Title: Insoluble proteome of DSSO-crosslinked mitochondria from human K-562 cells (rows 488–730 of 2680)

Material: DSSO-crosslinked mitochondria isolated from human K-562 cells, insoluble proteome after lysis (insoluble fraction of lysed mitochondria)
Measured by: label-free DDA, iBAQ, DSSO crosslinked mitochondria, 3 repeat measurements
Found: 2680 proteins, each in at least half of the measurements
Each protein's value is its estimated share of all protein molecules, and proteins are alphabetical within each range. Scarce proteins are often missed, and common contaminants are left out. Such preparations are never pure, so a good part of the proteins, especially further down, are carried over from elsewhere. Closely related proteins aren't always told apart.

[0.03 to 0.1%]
symbol	protein_name	annotated_in
ACADM	Medium-chain specific acyl-CoA dehydrogenase, mitochondrial	mitochondrion
ALDH1B1	Aldehyde dehydrogenase X, mitochondrial	mitochondrion
APMAP	Adipocyte plasma membrane-associated protein	membrane
ARF6	ADP-ribosylation factor 6	cytoplasm and cytosol
ARL15	ADP-ribosylation factor-like protein 15	
ATP6AP1	V-type proton ATPase subunit S1	endoplasmic reticulum and cytoplasmic vesicle
ATP6V0C	V-type proton ATPase 16 kDa proteolipid subunit c	cytoplasmic vesicle and clathrin-coated vesicle membrane
BAG2	BAG family molecular chaperone regulator 2	
BAIAP2L1	BAR/IMD domain-containing adapter protein 2-like 1	cytoplasm and cytoskeleton
BNIP1	Vesicle transport protein SEC20	endoplasmic reticulum and mitochondrion
CD151	CD151 antigen	cell membrane
CD81	CD81 antigen	cell membrane and basolateral cell membrane
CLCN7	H(+)/Cl(-) exchange transporter 7	lysosome
CLPTM1	Putative lipid scramblase CLPTM1	membrane
CLTA	Clathrin light chain A	cytoplasmic vesicle membrane and membrane
CLTC	Clathrin heavy chain 1	cytoplasmic vesicle membrane and membrane
CNP	2',3'-cyclic-nucleotide 3'-phosphodiesterase	membrane and melanosome
CNPY2	Protein canopy homolog 2	endoplasmic reticulum
CRTAP	Cartilage-associated protein	secreted and extracellular space
DERL1	Derlin-1	endoplasmic reticulum
DLST	Dihydrolipoyllysine-residue succinyltransferase component of 2-oxoglutarate dehydrogenase complex, mitochondrial	mitochondrion and nucleus
DNAJB11	DnaJ homolog subfamily B member 11	endoplasmic reticulum
ECH1	Delta(3,5)-Delta(2,4)-dienoyl-CoA isomerase, mitochondrial	mitochondrion and peroxisome
EMC1	ER membrane protein complex subunit 1	endoplasmic reticulum
EMC4	ER membrane protein complex subunit 4	endoplasmic reticulum
FAF2	FAS-associated factor 2	cytoplasm and lipid droplet
FAM3C	Protein FAM3C	secreted and cytoplasmic vesicle
FECH	Ferrochelatase, mitochondrial	mitochondrion
GALNT7	N-acetylgalactosaminyltransferase 7	Golgi
GHITM	Growth hormone-inducible transmembrane protein	mitochondrion
GLA	Alpha-galactosidase A	lysosome
GNAS	Guanine nucleotide-binding protein G(s) subunit alpha isoforms short	cell membrane
H2AZ2/H2AZ1	Histone H2A.V	nucleus and chromosome
HADH	Hydroxyacyl-coenzyme A dehydrogenase, mitochondrial	mitochondrion
HM13	Signal peptide peptidase	endoplasmic reticulum and membrane
HS2ST1	Heparan sulfate 2-O-sulfotransferase 1	Golgi
HSP90AA1	Heat shock protein HSP 90-alpha	nucleus and cytoplasm
HSPA1A/HSPA1B	Heat shock 70 kDa protein 1A	cytoplasm and nucleus
IDH3A	Isocitrate dehydrogenase [NAD] subunit alpha, mitochondrial	mitochondrion
KTN1	Kinectin	endoplasmic reticulum
LUC7L2	Putative RNA-binding protein Luc7-like 2	nucleus and nucleoplasm
LYRM7	Complex III assembly factor LYRM7	mitochondrion
MAGT1	Dolichyl-diphosphooligosaccharide--protein glycosyltransferase subunit MAGT1	cell membrane and endoplasmic reticulum
MRPL13	Large ribosomal subunit protein uL13m	mitochondrion
MRPL17	Large ribosomal subunit protein bL17m	mitochondrion
MRPL49	Large ribosomal subunit protein mL49	mitochondrion
MRPL52	Large ribosomal subunit protein mL52	mitochondrion
MRPS26	Small ribosomal subunit protein mS26	mitochondrion
MTDH	Protein LYRIC	endoplasmic reticulum and nucleus
MTX1	Metaxin-1	membrane and mitochondrion
MYADM	Myeloid-associated differentiation marker	membrane
NDUFA9	NADH dehydrogenase [ubiquinone] 1 alpha subcomplex subunit 9, mitochondrial	mitochondrion
NDUFB11	NADH dehydrogenase [ubiquinone] 1 beta subcomplex subunit 11, mitochondrial	mitochondrion
NDUFB8	NADH dehydrogenase [ubiquinone] 1 beta subcomplex subunit 8, mitochondrial	mitochondrion
NDUFS4	NADH dehydrogenase [ubiquinone] iron-sulfur protein 4, mitochondrial	mitochondrion
NDUFS6	NADH dehydrogenase [ubiquinone] iron-sulfur protein 6, mitochondrial	mitochondrion
NME1	Nucleoside diphosphate kinase A	cytoplasm and nucleus
NSF	Vesicle-fusing ATPase	cytoplasm
PA2G4	Proliferation-associated protein 2G4	cytoplasm and nucleus
PCBP1	Poly(rC)-binding protein 1	nucleus and cytoplasm
PCYOX1	Prenylcysteine oxidase 1	lysosome
PDHB	Pyruvate dehydrogenase E1 component subunit beta, mitochondrial	mitochondrion
PKM	Pyruvate kinase PKM	cytoplasm and nucleus
PLBD2	Putative phospholipase B-like 2	lysosome
PPP1CA	Serine/threonine-protein phosphatase PP1-alpha catalytic subunit	cytoplasm and nucleus
PPT2	Lysosomal thioesterase PPT2	lysosome
PRDX2	Peroxiredoxin-2	cytoplasm
PRDX6	Peroxiredoxin-6	cytoplasm and lysosome
PRXL2A	Peroxiredoxin-like 2A	cytoplasm and secreted
PTGES2	Prostaglandin E synthase 2	Golgi and cytoplasm
PTRH2	Peptidyl-tRNA hydrolase 2, mitochondrial	mitochondrion
PYCR1	Pyrroline-5-carboxylate reductase 1, mitochondrial	mitochondrion
RABL3	Rab-like protein 3	
REEP5	Receptor expression-enhancing protein 5	endoplasmic reticulum and sarcoplasmic reticulum membrane
RPL36A/RPL36AL	Large ribosomal subunit protein eL42	cytoplasm
RPS12	Small ribosomal subunit protein eS12	cytoplasm and nucleus
RPS13	Small ribosomal subunit protein uS15	cytoplasm and nucleus
RPS21	Small ribosomal subunit protein eS21	cytoplasm and cytosol
RPS24	Small ribosomal subunit protein eS24	cytoplasm and nucleus
RPS3	Small ribosomal subunit protein uS3	cytoplasm and nucleus
RPS9	Small ribosomal subunit protein uS4	cytoplasm and nucleus
RPSA/RPSA2	Small ribosomal subunit protein uS2	cell membrane and cytoplasm
SACM1L	Phosphatidylinositol-3-phosphatase SAC1	endoplasmic reticulum and Golgi
SDCBP	Syntenin-1	cell junction and focal adhesion
SDF4	45 kDa calcium-binding protein	Golgi and cytoplasm
SDHD	Succinate dehydrogenase [ubiquinone] cytochrome b small subunit, mitochondrial	mitochondrion
SEC11A	Signal peptidase complex catalytic subunit SEC11A	endoplasmic reticulum
SEC63	Translocation protein SEC63 homolog	endoplasmic reticulum
SLC25A22	Mitochondrial glutamate carrier 1	mitochondrion
SSR2	Translocon-associated protein subunit beta	endoplasmic reticulum
TIMM44	Mitochondrial import inner membrane translocase subunit TIM44	mitochondrion
TMEM192	Transmembrane protein 192	lysosome and late endosome
TOMM6	Mitochondrial import receptor subunit TOM6 homolog	mitochondrion
TPP1	Tripeptidyl-peptidase 1	lysosome and melanosome
TSPAN13	Tetraspanin-13	membrane
UQCC6	Ubiquinol-cytochrome c reductase complex assembly factor 6	mitochondrion
VAPB	Vesicle-associated membrane protein-associated protein B/C	endoplasmic reticulum
VCP	Transitional endoplasmic reticulum ATPase	cytoplasm and cytosol
YIPF5	Protein YIPF5	endoplasmic reticulum and Golgi

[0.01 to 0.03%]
gene_name	description	annotated_in
ABCB6	ATP-binding cassette sub-family B member 6	cell membrane and mitochondrion
ABCB7	Iron-sulfur clusters transporter ABCB7, mitochondrial	mitochondrion
ACAA1	3-ketoacyl-CoA thiolase, peroxisomal	peroxisome
ACADVL	Very long-chain specific acyl-CoA dehydrogenase, mitochondrial	mitochondrion
ACO2	Aconitate hydratase, mitochondrial	mitochondrion
ACOT13	Acyl-coenzyme A thioesterase 13	cytoplasm and cytosol
ACP2	Lysosomal acid phosphatase	lysosome
AGPAT1	1-acyl-sn-glycerol-3-phosphate acyltransferase alpha	endoplasmic reticulum
APOE	Apolipoprotein E	secreted and extracellular space
APOOL	MICOS complex subunit MIC27	mitochondrion
ARL8A	ADP-ribosylation factor-like protein 8A	late endosome membrane and lysosome
ARMC10	Armadillo repeat-containing protein 10	endoplasmic reticulum and mitochondrion
ATAD1	Outer mitochondrial transmembrane helix translocase	mitochondrion and peroxisome
ATP6V0A1	V-type proton ATPase 116 kDa subunit a 1	cytoplasmic vesicle and clathrin-coated vesicle membrane
ATP6V1C1	V-type proton ATPase subunit C 1	cytoplasmic vesicle and secretory vesicle
ATP6V1D	V-type proton ATPase subunit D	membrane and cytoplasmic vesicle
ATP6V1H	V-type proton ATPase subunit H	cytoplasmic vesicle and clathrin-coated vesicle membrane
BST2	Bone marrow stromal antigen 2	Golgi and cell membrane
C19orf25	UPF0449 protein C19orf25	
CCT2	T-complex protein 1 subunit beta	cytoplasm
CCT3	T-complex protein 1 subunit gamma	cytoplasm
CCT4	T-complex protein 1 subunit delta	cytoplasm and melanosome
CCT5	T-complex protein 1 subunit epsilon	cytoplasm and cytoskeleton
CCT6A	T-complex protein 1 subunit zeta	cytoplasm
CCT7	T-complex protein 1 subunit eta	cytoplasm
CCT8	T-complex protein 1 subunit theta	cytoplasm and cytoskeleton
CD58	Lymphocyte function-associated antigen 3	cell membrane
CDC42SE1	CDC42 small effector protein 1	cytoplasm and cytoskeleton
CDKAL1	Threonylcarbamoyladenosine tRNA methylthiotransferase	endoplasmic reticulum
CHID1	Chitinase domain-containing protein 1	secreted and lysosome
CPT2	Carnitine O-palmitoyltransferase 2, mitochondrial	mitochondrion
CRYZ	Quinone oxidoreductase	cytoplasm
CYB5R1	NADH-cytochrome b5 reductase 1	membrane
DDRGK1	DDRGK domain-containing protein 1	endoplasmic reticulum
DECR1	2,4-dienoyl-CoA reductase [(3E)-enoyl-CoA-producing], mitochondrial	mitochondrion
DHCR24	Delta(24)-sterol reductase	endoplasmic reticulum and Golgi
DPM1	Dolichol-phosphate mannosyltransferase subunit 1	endoplasmic reticulum
ECHS1	Enoyl-CoA hydratase, mitochondrial	mitochondrion
EEF1B2	Elongation factor 1-beta	
EEF1G	Elongation factor 1-gamma	
EMC8	ER membrane protein complex subunit 8	endoplasmic reticulum
ERGIC3	Endoplasmic reticulum-Golgi intermediate compartment protein 3	endoplasmic reticulum and Golgi
ERO1A	ERO1-like protein alpha	endoplasmic reticulum and Golgi
FAM136A	Protein FAM136A	
FSCN1	Fascin	cytoplasm and cytosol
FUNDC2	FUN14 domain-containing protein 2	mitochondrion and nucleus
GDI2	Rab GDP dissociation inhibitor beta	cytoplasm and membrane
GLG1	Golgi apparatus protein 1	Golgi and cytoplasm
GNA13	Guanine nucleotide-binding protein subunit alpha-13	cell membrane and melanosome
GNPAT	Dihydroxyacetone phosphate acyltransferase	peroxisome
GOLGA7	Golgin subfamily A member 7	Golgi
GRPEL1	GrpE protein homolog 1, mitochondrial	mitochondrion
GRSF1	G-rich sequence factor 1	mitochondrion and cytoplasm
GUSB	Beta-glucuronidase	lysosome
HCCS	Holocytochrome c-type synthase	mitochondrion and membrane
HNRNPC	Heterogeneous nuclear ribonucleoproteins C1/C2	nucleus
HSPB1	Heat shock protein beta-1	cytoplasm and nucleus
ISOC2	Isochorismatase domain-containing protein 2	cytoplasm and nucleus
ITGB1	Integrin beta-1	cell membrane and cell projection
KRT19	Keratin, type I cytoskeletal 19	
LBR	Delta(14)-sterol reductase LBR	nucleus and endoplasmic reticulum
LRPAP1	Alpha-2-macroglobulin receptor-associated protein	rough endoplasmic reticulum lumen and endoplasmic reticulum
MANF	Mesencephalic astrocyte-derived neurotrophic factor	secreted and endoplasmic reticulum
MOGS	Mannosyl-oligosaccharide glucosidase	endoplasmic reticulum
MPC1	Mitochondrial pyruvate carrier 1	mitochondrion
MRPL14	Large ribosomal subunit protein uL14m	mitochondrion
MRPL18	Large ribosomal subunit protein uL18m	mitochondrion
MRPL20	Large ribosomal subunit protein bL20m	mitochondrion
MRPL23	Large ribosomal subunit protein uL23m	mitochondrion
MRPS17	Small ribosomal subunit protein uS17m	mitochondrion
MRPS21	Small ribosomal subunit protein bS21m	mitochondrion
MRPS23	Small ribosomal subunit protein mS23	mitochondrion
MRPS25	Small ribosomal subunit protein mS25	mitochondrion
MRPS28	Small ribosomal subunit protein bS1m	mitochondrion
MRPS7	Small ribosomal subunit protein uS7m	mitochondrion
MT-CO1	Cytochrome c oxidase subunit 1	mitochondrion
MTCH1	Mitochondrial carrier homolog 1	mitochondrion
MYL12A/MYL12B	Myosin regulatory light chain 12A	
MYO1D	Unconventional myosin-Id	cytoplasm and perikaryon
NAGA	Alpha-N-acetylgalactosaminidase	lysosome
NCSTN	Nicastrin	membrane and cytoplasmic vesicle membrane
NDUFA3	NADH dehydrogenase [ubiquinone] 1 alpha subcomplex subunit 3	mitochondrion
NDUFAB1	Acyl carrier protein, mitochondrial	mitochondrion
NDUFB6	NADH dehydrogenase [ubiquinone] 1 beta subcomplex subunit 6	mitochondrion
NDUFB7	NADH dehydrogenase [ubiquinone] 1 beta subcomplex subunit 7	mitochondrion
NECTIN2	Nectin-2	cell membrane
NENF	Neudesin	secreted and extracellular space
NHERF1	Na(+)/H(+) exchange regulatory cofactor NHE-RF1	cytoplasm and apical cell membrane
NUP210	Nuclear pore membrane glycoprotein 210	nucleus and nuclear pore complex
OSTM1	Osteopetrosis-associated transmembrane protein 1	lysosome
PAICS	Bifunctional phosphoribosylaminoimidazole carboxylase/phosphoribosylaminoimidazole succinocarboxamide synthetase	
PAM16	Mitochondrial import inner membrane translocase subunit TIM16	mitochondrion
PCMT1	Protein-L-isoaspartate(D-aspartate) O-methyltransferase	cytoplasm and cytosol
PDHA1	Pyruvate dehydrogenase E1 component subunit alpha, somatic form, mitochondrial	mitochondrion
PICALM	Phosphatidylinositol-binding clathrin assembly protein	cell membrane and membrane
PLOD1	Procollagen-lysine,2-oxoglutarate 5-dioxygenase 1	rough endoplasmic reticulum membrane
PMPCA	Mitochondrial-processing peptidase subunit alpha	mitochondrion
PNPT1	Polyribonucleotide nucleotidyltransferase 1, mitochondrial	cytoplasm and mitochondrion
PRDX5	Peroxiredoxin-5, mitochondrial	mitochondrion and cytoplasm
PROCR	Endothelial protein C receptor	membrane
PTTG1IP	Pituitary tumor-transforming gene 1 protein-interacting protein	membrane and cytoplasm
RAB23	Ras-related protein Rab-23	cell membrane and cytoplasm
RAB5A	Ras-related protein Rab-5A	cell membrane and early endosome membrane
RACK1	Small ribosomal subunit protein RACK1	cell membrane and cytoplasm
RAP1A	Ras-related protein Rap-1A	cell membrane and cytoplasm
RDH13	Retinol dehydrogenase 13	mitochondrion
RDH14	Retinol dehydrogenase 14	
RHOT2	Mitochondrial Rho GTPase 2	mitochondrion
RNASET2	Ribonuclease T2	secreted and lysosome
RPS10/RPS10P5	Small ribosomal subunit protein eS10	cytoplasm and nucleus
RPS27/RPS27L	Small ribosomal subunit protein eS27	cytoplasm and nucleus
RPS29	Small ribosomal subunit protein uS14	cytoplasm and cytosol
RPS5	Small ribosomal subunit protein uS7	cytoplasm and nucleus
SCAMP3	Secretory carrier-associated membrane protein 3	membrane
SCAMP4	Secretory carrier-associated membrane protein 4	membrane
SEC62	Translocation protein SEC62	endoplasmic reticulum
SLC25A20	Mitochondrial carnitine/acylcarnitine carrier protein	mitochondrion
SLC2A1	Solute carrier family 2, facilitated glucose transporter member 1	cell membrane and melanosome
SND1	Staphylococcal nuclease domain-containing protein 1	cytoplasm and nucleus
SNRPG/SNRPGP15	Small nuclear ribonucleoprotein G	cytoplasm and cytosol
SOD1	Superoxide dismutase [Cu-Zn]	cytoplasm and nucleus
SOD2	Superoxide dismutase [Mn], mitochondrial	mitochondrion
STXBP2	Syntaxin-binding protein 2	
STXBP3	Syntaxin-binding protein 3	cytoplasm and cytosol
SUMF2	Inactive C-alpha-formylglycine-generating enzyme 2	endoplasmic reticulum
SYNGR2	Synaptogyrin-2	cytoplasmic vesicle membrane and cytoplasmic vesicle
TBCA	Tubulin-specific chaperone A	cytoplasm and cytoskeleton
TCP1	T-complex protein 1 subunit alpha	cytoplasm and cytosol
TFPI	Tissue factor pathway inhibitor	secreted and microsome membrane
TIMM21	Mitochondrial import inner membrane translocase subunit Tim21	mitochondrion
TMEM205	Transmembrane protein 205	membrane
TMEM256	Transmembrane protein 256	membrane
TMEM70	Transmembrane protein 70, mitochondrial	mitochondrion
TMEM9	Proton-transporting V-type ATPase complex assembly regulator TMEM9	lysosome and late endosome membrane
TMUB1	Transmembrane and ubiquitin-like domain-containing protein 1	membrane and postsynaptic cell membrane
TMX2	Thioredoxin-related transmembrane protein 2	endoplasmic reticulum and mitochondrion
TPI1	Triosephosphate isomerase	cytoplasm
TPM3	Tropomyosin alpha-3 chain	cytoplasm and cytoskeleton
TRMT10C	tRNA methyltransferase 10 homolog C	mitochondrion
TRPV2	Transient receptor potential cation channel subfamily V member 2	cell membrane and cytoplasm
UBE2G2	Ubiquitin-conjugating enzyme E2 G2	endoplasmic reticulum and lipid droplet
UGGT1	UDP-glucose:glycoprotein glucosyltransferase 1	endoplasmic reticulum
YBX1	Y-box-binding protein 1	cytoplasm and nucleus
YES1	Tyrosine-protein kinase Yes	cell membrane and cytoplasm